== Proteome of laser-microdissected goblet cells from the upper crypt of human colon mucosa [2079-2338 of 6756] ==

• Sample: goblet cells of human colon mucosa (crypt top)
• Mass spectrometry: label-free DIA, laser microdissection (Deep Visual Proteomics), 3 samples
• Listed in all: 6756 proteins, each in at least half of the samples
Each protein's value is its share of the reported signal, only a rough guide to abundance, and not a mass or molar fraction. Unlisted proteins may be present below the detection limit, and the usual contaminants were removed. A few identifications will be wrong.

DDC (Aromatic-L-amino-acid decarboxylase): 63 ppm; GSTT1 (Glutathione S-transferase theta-1): 63 ppm; NME3 (Nucleoside diphosphate kinase 3): 63 ppm; SEC11C (Signal peptidase complex catalytic subunit SEC11C): 63 ppm; TSFM (Elongation factor Ts, mitochondrial): 63 ppm; DNAJC7 (DnaJ homolog subfamily C member 7): 63 ppm; CTSG (Cathepsin G): 63 ppm; EIF2A (Eukaryotic translation initiation factor 2A): 63 ppm; NECTIN2 (Nectin-2): 63 ppm; IGLV8-61 (Immunoglobulin lambda variable 8-61): 63 ppm; GGA1 (ADP-ribosylation factor-binding protein GGA1): 62 ppm; PTMS (Parathymosin): 62 ppm; KGD4 (Alpha-ketoglutarate dehydrogenase component 4): 62 ppm; RCC2 (Protein RCC2): 62 ppm; GCC2 (GRIP and coiled-coil domain-containing protein 2): 62 ppm; UQCC3 (Ubiquinol-cytochrome-c reductase complex assembly factor 3): 62 ppm; PRG2 (Bone marrow proteoglycan): 62 ppm; SH3BP1 (SH3 domain-binding protein 1): 62 ppm; GADD45GIP1 (Large ribosomal subunit protein mL64): 62 ppm.
APOE (Apolipoprotein E): 62 ppm; CSNK2B (Casein kinase II subunit beta): 62 ppm; IGLV4-69 (Immunoglobulin lambda variable 4-69): 62 ppm; GLRX (Glutaredoxin-1): 62 ppm; IMPA2 (Inositol monophosphatase 2): 62 ppm; IRF6 (Interferon regulatory factor 6): 62 ppm; HNRNPA0 (Heterogeneous nuclear ribonucleoprotein A0): 62 ppm; SCLT1 (Sodium channel and clathrin linker 1): 62 ppm; ACOT8 (Acyl-coenzyme A thioesterase 8): 62 ppm; CLNS1A (Methylosome subunit pICln): 62 ppm; UBE2O ((E3-independent) E2 ubiquitin-conjugating enzyme): 62 ppm; WDR75 (WD repeat-containing protein 75): 62 ppm; SNX25 (Sorting nexin-25): 62 ppm; NUP205 (Nuclear pore complex protein Nup205): 62 ppm; CLIP1 (CAP-Gly domain-containing linker protein 1): 62 ppm; OAS1 (2'-5'-oligoadenylate synthase 1): 62 ppm; DEK (Protein DEK): 62 ppm; PARD3 (Partitioning defective 3 homolog): 62 ppm; AKAP1 (A-kinase anchor protein 1, mitochondrial): 62 ppm.
SERPINE2 (Glia-derived nexin): 61 ppm, detected in 2 of 3; ARHGEF1 (Rho guanine nucleotide exchange factor 1): 61 ppm; DIAPH2 (Protein diaphanous homolog 2): 61 ppm; SUMO2 (Small ubiquitin-related modifier 2): 61 ppm; ENDOG (Endonuclease G, mitochondrial): 61 ppm; HMOX2 (Heme oxygenase 2): 61 ppm; NDUFA11 (NADH dehydrogenase [ubiquinone] 1 alpha subcomplex subunit 11): 61 ppm; PCDH1 (Protocadherin-1): 61 ppm; HACD2 (Very-long-chain (3R)-3-hydroxyacyl-CoA dehydratase 2): 61 ppm; BCL2L2 (Bcl-2-like protein 2): 61 ppm; GSTZ1 (Maleylacetoacetate isomerase): 61 ppm; HLA-DPB1 (HLA class II histocompatibility antigen, DP beta 1 chain): 61 ppm; SEPHS2 (Selenide, water dikinase 2): 61 ppm; ITIH3 (Inter-alpha-trypsin inhibitor heavy chain H3): 61 ppm; TIMM9 (Mitochondrial import inner membrane translocase subunit Tim9): 60 ppm; GTPBP6 (Putative GTP-binding protein 6): 60 ppm; PTPRK (Receptor-type tyrosine-protein phosphatase kappa): 60 ppm; AP3S1 (AP-3 complex subunit sigma-1): 60 ppm; COPS3 (COP9 signalosome complex subunit 3): 60 ppm.
TPR (Nucleoprotein TPR): 60 ppm; ALDH16A1 (Aldehyde dehydrogenase family 16 member A1): 60 ppm; NMT1 (Glycylpeptide N-tetradecanoyltransferase 1): 60 ppm; CARD19 (Caspase recruitment domain-containing protein 19): 60 ppm; RAB27B (Ras-related protein Rab-27B): 60 ppm; DENR (Density-regulated protein): 60 ppm; MX1 (Interferon-induced GTP-binding protein Mx1): 60 ppm; PPP1CC (Serine/threonine-protein phosphatase PP1-gamma catalytic subunit): 60 ppm; HMGN1 (Non-histone chromosomal protein HMG-14): 60 ppm; ECPAS (Proteasome adapter and scaffold protein ECM29): 60 ppm; COG1 (Conserved oligomeric Golgi complex subunit 1): 60 ppm; LZIC (Protein LZIC): 60 ppm; RER1 (Protein RER1): 60 ppm; EIF5B (Eukaryotic translation initiation factor 5B): 60 ppm; PBDC1 (Protein PBDC1): 60 ppm; COMMD2 (COMM domain-containing protein 2): 60 ppm; TDP2 (Tyrosyl-DNA phosphodiesterase 2): 60 ppm; STAP2 (Signal-transducing adaptor protein 2): 60 ppm; PRPSAP1 (Phosphoribosyl pyrophosphate synthase-associated protein 1): 60 ppm.
RCC1 (Regulator of chromosome condensation): 60 ppm; RBM3 (RNA-binding protein 3): 59 ppm; BRCC3 (Lys-63-specific deubiquitinase BRCC36): 59 ppm; LRRC40 (Leucine-rich repeat-containing protein 40): 59 ppm; EDC4 (Enhancer of mRNA-decapping protein 4): 59 ppm; TBRG4 (FAST kinase domain-containing protein 4): 59 ppm; ARRB1 (Beta-arrestin-1): 59 ppm; LRRC1 (Leucine-rich repeat-containing protein 1): 59 ppm; PMVK (Phosphomevalonate kinase): 59 ppm; TARS2 (Threonine--tRNA ligase, mitochondrial): 59 ppm; A2ML1 (Alpha-2-macroglobulin-like protein 1): 59 ppm; MRPS7 (Small ribosomal subunit protein uS7m): 59 ppm; RHOC (Rho-related GTP-binding protein RhoC): 59 ppm; ACSS1 (Acetyl-coenzyme A synthetase 2-like, mitochondrial): 59 ppm; PHYHIPL (Phytanoyl-CoA hydroxylase-interacting protein-like): 59 ppm; CNN1 (Calponin-1): 59 ppm; MECR (Enoyl-[acyl-carrier-protein] reductase, mitochondrial): 59 ppm; SMC1A (Structural maintenance of chromosomes protein 1A): 59 ppm; PTGES2 (Prostaglandin E synthase 2): 58 ppm.
CDHR5 (Cadherin-related family member 5): 58 ppm; PRPF40A (Pre-mRNA-processing factor 40 homolog A): 58 ppm; UBA5 (Ubiquitin-like modifier-activating enzyme 5): 58 ppm; TAP1 (Antigen peptide transporter 1): 58 ppm; EPS8 (Epidermal growth factor receptor kinase substrate 8): 58 ppm; MGAM2 (Probable maltase-glucoamylase 2): 58 ppm, detected in 2 of 3; XPO7 (Exportin-7): 58 ppm; IPO9 (Importin-9): 58 ppm; ZC3H15 (Zinc finger CCCH domain-containing protein 15): 58 ppm; SYNE2 (Nesprin-2): 58 ppm; SLC35A4 (SLC35A4 upstream open reading frame protein): 58 ppm; RPL36A (Large ribosomal subunit protein eL42): 58 ppm; RARRES1 (Retinoic acid receptor responder protein 1): 58 ppm; PPIH (Peptidyl-prolyl cis-trans isomerase H): 58 ppm; RSL1D1 (Ribosomal L1 domain-containing protein 1): 58 ppm; IMUP (Immortalization up-regulated protein): 58 ppm; PLD3 (5'-3' exonuclease PLD3): 58 ppm; SMU1 (WD40 repeat-containing protein SMU1): 58 ppm; MIA2 (Melanoma inhibitory activity protein 2): 58 ppm.
STRN (Striatin): 58 ppm; RAD21 (Double-strand-break repair protein rad21 homolog): 57 ppm; SRPRB (Signal recognition particle receptor subunit beta): 57 ppm; CASP7 (Caspase-7): 57 ppm; COG7 (Conserved oligomeric Golgi complex subunit 7): 57 ppm; ITPRID2 (Protein ITPRID2): 57 ppm; PPP2R5A (Serine/threonine-protein phosphatase 2A 56 kDa regulatory subunit alpha isoform): 57 ppm; PPP2R5D (Serine/threonine-protein phosphatase 2A 56 kDa regulatory subunit delta isoform): 57 ppm; LACTB (Serine beta-lactamase-like protein LACTB, mitochondrial): 57 ppm; MAP2K3 (Dual specificity mitogen-activated protein kinase kinase 3): 57 ppm; GALK1 (Galactokinase): 57 ppm; CRAT (Carnitine O-acetyltransferase): 57 ppm; MPI (Mannose-6-phosphate isomerase): 57 ppm; ATP9A (Probable phospholipid-transporting ATPase IIA): 57 ppm; TPRN (Taperin): 57 ppm; ALG5 (Dolichyl-phosphate beta-glucosyltransferase): 57 ppm; SNRPA (U1 small nuclear ribonucleoprotein A): 57 ppm; PDE4DIP (Myomegalin): 57 ppm; CBR4 (3-oxoacyl-[acyl-carrier-protein] reductase): 57 ppm.
NT5C (5'(3')-deoxyribonucleotidase, cytosolic type): 57 ppm; ORMDL3 (ORM1-like protein 3): 57 ppm; MRPL39 (Large ribosomal subunit protein mL39): 57 ppm; TLN2 (Talin-2): 57 ppm; MRPL28 (Large ribosomal subunit protein bL28m): 57 ppm; MRPL4 (Large ribosomal subunit protein uL4m): 57 ppm; GMPPA (Mannose-1-phosphate guanylyltransferase regulatory subunit alpha): 57 ppm; CBX3 (Chromobox protein homolog 3): 57 ppm; LARS2 (Leucine--tRNA ligase, mitochondrial): 57 ppm; ARG1 (Arginase-1): 57 ppm; ACAD10 (Acyl-CoA dehydrogenase family member 10): 57 ppm; CDK11B (Cyclin-dependent kinase 11B): 57 ppm; IGHV3-33 (Immunoglobulin heavy variable 3-33): 57 ppm; AP1G2 (AP-1 complex subunit gamma-like 2): 57 ppm; NMD3 (60S ribosomal export protein NMD3): 57 ppm; PPM1A (Protein phosphatase 1A): 57 ppm; IGLV2-8 (Immunoglobulin lambda variable 2-8): 57 ppm; PYGM (Glycogen phosphorylase, muscle form): 57 ppm; DDX21 (Nucleolar RNA helicase 2): 57 ppm.
DYNC1LI1 (Cytoplasmic dynein 1 light intermediate chain 1): 57 ppm; CMC1 (COX assembly mitochondrial protein homolog): 57 ppm; FAM3C (Protein FAM3C): 57 ppm; TMEM87A (Transmembrane protein 87A): 57 ppm; MRPS26 (Small ribosomal subunit protein mS26): 57 ppm; ZZEF1 (Zinc finger ZZ-type and EF-hand domain-containing protein 1): 57 ppm; HMGB3 (High mobility group protein B3): 56 ppm; PAWR (PRKC apoptosis WT1 regulator protein): 56 ppm; DKC1 (H/ACA ribonucleoprotein complex subunit DKC1): 56 ppm; TMLHE (Trimethyllysine dioxygenase, mitochondrial): 56 ppm; GALK2 (N-acetylgalactosamine kinase): 56 ppm; TTN (Titin): 56 ppm; CCDC22 (Coiled-coil domain-containing protein 22): 56 ppm; TRIOBP (TRIO and F-actin-binding protein): 56 ppm; PIN1 (Peptidyl-prolyl cis-trans isomerase NIMA-interacting 1): 56 ppm; SRSF4 (Serine/arginine-rich splicing factor 4): 56 ppm; TYMP (Thymidine phosphorylase): 56 ppm; FBXL8 (F-box/LRR-repeat protein 8): 56 ppm; TRIP10 (Cdc42-interacting protein 4): 56 ppm.
ASCC3 (Activating signal cointegrator 1 complex subunit 3): 56 ppm; PTPN11 (Tyrosine-protein phosphatase non-receptor type 11): 56 ppm; KIAA2013 (Uncharacterized protein KIAA2013): 56 ppm; TIPRL (TIP41-like protein): 56 ppm; PPM1G (Protein phosphatase 1G): 56 ppm; ILKAP (Integrin-linked kinase-associated serine/threonine phosphatase 2C): 56 ppm; NFU1 (NFU1 iron-sulfur cluster scaffold homolog, mitochondrial): 56 ppm; RSU1 (Ras suppressor protein 1): 56 ppm; S100A13 (Protein S100-A13): 56 ppm; CA4 (Carbonic anhydrase 4): 56 ppm; NCEH1 (Neutral cholesterol ester hydrolase 1): 56 ppm; PLPBP (Pyridoxal phosphate homeostasis protein): 56 ppm; MRPL45 (Large ribosomal subunit protein mL45): 56 ppm; ITGA9 (Integrin alpha-9): 56 ppm; IGKV1-5 (Immunoglobulin kappa variable 1-5): 56 ppm; UBE2L3 (Ubiquitin-conjugating enzyme E2 L3): 56 ppm; ARPP19 (cAMP-regulated phosphoprotein 19): 56 ppm; VPS13C (Intermembrane lipid transfer protein VPS13C): 55 ppm; IBA57 (Iron-sulfur cluster assembly factor IBA57, mitochondrial): 55 ppm.
CCAR2 (Cell cycle and apoptosis regulator protein 2): 55 ppm; CARHSP1 (Calcium-regulated heat-stable protein 1): 55 ppm; DENND4C (DENN domain-containing protein 4C): 55 ppm; YIPF4 (Protein YIPF4): 55 ppm; KBTBD11 (Kelch repeat and BTB domain-containing protein 11): 55 ppm; NADK2 (NAD kinase 2, mitochondrial): 55 ppm; PAIP1 (Polyadenylate-binding protein-interacting protein 1): 55 ppm; ASCC2 (Activating signal cointegrator 1 complex subunit 2): 55 ppm; LSM2 (U6 snRNA-associated Sm-like protein LSm2): 55 ppm; CNOT1 (CCR4-NOT transcription complex subunit 1): 55 ppm; COPS6 (COP9 signalosome complex subunit 6): 55 ppm; ATP6V0A1 (V-type proton ATPase 116 kDa subunit a 1): 55 ppm; RNF220 (E3 ubiquitin-protein ligase RNF220): 55 ppm; TEX264 (Testis-expressed protein 264): 55 ppm; SULT1A3/SULT1A4 (Sulfotransferase 1A3): 55 ppm; APOD (Apolipoprotein D): 55 ppm; LHPP (Phospholysine phosphohistidine inorganic pyrophosphate phosphatase): 55 ppm; ELOB (Elongin-B): 55 ppm; DDI2 (Protein DDI1 homolog 2): 55 ppm.
CBR3 (Carbonyl reductase [NADPH] 3): 55 ppm; ABHD12 (Lysophosphatidylserine lipase ABHD12): 55 ppm; HERC4 (Probable E3 ubiquitin-protein ligase HERC4): 55 ppm; ACIN1 (Apoptotic chromatin condensation inducer in the nucleus): 55 ppm; PAK4 (Serine/threonine-protein kinase PAK 4): 55 ppm; HSPBP1 (Hsp70-binding protein 1): 55 ppm; NDUFAF2 (NADH dehydrogenase [ubiquinone] 1 alpha subcomplex assembly factor 2): 55 ppm; NID2 (Nidogen-2): 55 ppm; RABGEF1 (Rab5 GDP/GTP exchange factor): 55 ppm; PDK1 ([Pyruvate dehydrogenase (acetyl-transferring)] kinase isozyme 1, mitochondrial): 55 ppm; NECAP2 (Adaptin ear-binding coat-associated protein 2): 55 ppm; SCO2 (Protein SCO2 homolog, mitochondrial): 55 ppm; CCDC88B (Coiled-coil domain-containing protein 88B): 55 ppm; SOD3 (Extracellular superoxide dismutase [Cu-Zn]): 55 ppm; VAC14 (Protein VAC14 homolog): 55 ppm; CYP27A1 (Sterol 26-hydroxylase, mitochondrial): 55 ppm; PCYT1A (Choline-phosphate cytidylyltransferase A): 55 ppm; NEDD4L (E3 ubiquitin-protein ligase NEDD4-like): 55 ppm; TRAPPC4 (Trafficking protein particle complex subunit 4): 55 ppm.
GOLGA2 (Golgin subfamily A member 2): 55 ppm; LSP1 (Lymphocyte-specific protein 1): 55 ppm; MAN2B1 (Lysosomal alpha-mannosidase): 55 ppm; TRIM2 (Tripartite motif-containing protein 2): 54 ppm; OTC (Ornithine transcarbamylase, mitochondrial): 54 ppm; TP53I11 (Tumor protein p53-inducible protein 11): 54 ppm; MRPL44 (Large ribosomal subunit protein mL44): 54 ppm; NQO1 (NAD(P)H dehydrogenase [quinone] 1): 54 ppm; CALD1 (Caldesmon): 54 ppm; SRSF11 (Serine/arginine-rich splicing factor 11): 54 ppm; STAMBP (STAM-binding protein): 54 ppm; PTPN6 (Tyrosine-protein phosphatase non-receptor type 6): 54 ppm; TKFC (Triokinase/FMN cyclase): 54 ppm; MFN2 (Mitofusin-2): 54 ppm; TMEM43 (Transmembrane protein 43): 54 ppm; XRN2 (5'-3' exoribonuclease 2): 54 ppm; ADK (Adenosine kinase): 54 ppm; TNPO3 (Transportin-3): 54 ppm; PLOD3 (Multifunctional procollagen lysine hydroxylase and glycosyltransferase LH3): 54 ppm.
EIF1AY/EIF1AX (Eukaryotic translation initiation factor 1A, Y-chromosomal): 54 ppm; AMPD2 (AMP deaminase 2): 54 ppm; SLC25A4 (ADP/ATP translocase 1): 54 ppm; ABCB1 (ATP-dependent translocase ABCB1): 54 ppm; AAMDC (Mth938 domain-containing protein): 54 ppm; HMGCS1 (Hydroxymethylglutaryl-CoA synthase, cytoplasmic): 54 ppm; VPS28 (Vacuolar protein sorting-associated protein 28 homolog): 54 ppm; COL14A1 (Collagen alpha-1(XIV) chain): 53 ppm; PNN (Pinin): 53 ppm; HACD3 (Very-long-chain (3R)-3-hydroxyacyl-CoA dehydratase 3): 53 ppm; COQ5 (2-methoxy-6-polyprenyl-1,4-benzoquinol methylase, mitochondrial): 53 ppm; SPCS1 (Signal peptidase complex subunit 1): 53 ppm; WBP2 (WW domain-binding protein 2): 53 ppm.